mraY (Phospho-N-acetylmuramoyl-pentapeptide-transferase), Staphylococcus aureus [Q2FZ93]

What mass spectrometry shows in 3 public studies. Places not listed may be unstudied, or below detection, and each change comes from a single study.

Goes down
  Staphylococcus aureus USA300 JE2 strains grown in Mueller-Hinton broth; monensin-resistant mutant 2 vs susceptible parent strain: 1.6× (n=2)
  Staphylococcus aureus USA300 JE2 strains grown in Mueller-Hinton broth; monensin-resistant mutant 4 vs susceptible parent strain: 1.5× (n=2)
  Staphylococcus aureus NCTC 8325 cultures in stationary growth phase; 3.13 µM I16 vs DMSO, stationary phase: 1.9× (n=3)
  cells of Staphylococcus aureus USA300 LAC grown in TSB; 16 h vs 3 h of growth: 1.8× (n=4)